VAMP3 – Vesicle associated membrane protein 3 in Sus scrofa

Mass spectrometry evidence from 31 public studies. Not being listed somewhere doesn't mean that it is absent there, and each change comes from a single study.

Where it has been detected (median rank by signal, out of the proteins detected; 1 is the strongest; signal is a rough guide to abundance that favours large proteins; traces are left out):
- caudate nucleus | #370 of 5100 (1 study)
- sperm | #230 of 1500 (2 studies, 230 to 240)
- sperm | #250 of 1700 (1 study)
- cerebral cortex | #490 of 4600 (1 study)
- glomerulus | #300 of 1400 (1 study)
- skeletal muscle | #230 of 780 (1 study)
- pancreas | #710 of 6500 (2 studies, 660 to 770)
- breast | #490 of 2200 (1 study)
- lung lower lobe | #780 of 3200 (1 study)
- lung upper lobe | #810 of 2900 (1 study)
- heart left ventricle | #780 of 2400 (2 studies, 720 to 830)
- lung | #1000 of 4200 (2 studies, 830 to 1200)
- anterior pituitary cells | #1400 of 6400 (1 study)
- airway leukocytes | #890 of 2400 (1 study)
- skeletal muscle | #510 of 730 (1 study)
- lung | #1500 of 4600 (1 study)
- endometrium | #1600 of 5100 (1 study)
- artery | #1000 of 2100 (1 study)
- granulosa cells | #1300 of 3700 (2 studies, 900 to 1800)
- kidney | #1300 of 3300 (1 study)
- vocal fold | #920 of 1600 (1 study)
- heart | #950 of 1400 (1 study)
- distal colon | #1500 of 3200 (1 study)
- jejunum | #1700 of 3500 (1 study)
- heart | #1500 of 2400 (1 study)
- proximal colon | #1800 of 3500 (1 study)
- pituitary gland | #2500 of 6400 (1 study)
- pancreatic ductal organoids | #3000 of 8300 (1 study)
- liver | #2800 of 5600 (1 study)
- cecum | #2500 of 3500 (1 study)

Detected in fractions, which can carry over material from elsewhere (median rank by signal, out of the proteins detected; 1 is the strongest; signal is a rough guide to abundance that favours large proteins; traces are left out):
- gastric parietal cells, tubulovesicles | #43 of 2400 (1 study)
- gastric parietal cells, stimulation-associated vesicles | #130 of 2400 (1 study)
- seminal plasma, extracellular vesicles | #310 of 1700 (2 studies, 210 to 410)

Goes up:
- 240 days vs 60 days of age, in backfat of Ningxiang barrow pigs: 1.6-fold (n=3)
- 360 days vs 60 days of age, in backfat of Ningxiang barrow pigs: 1.4-fold (n=3)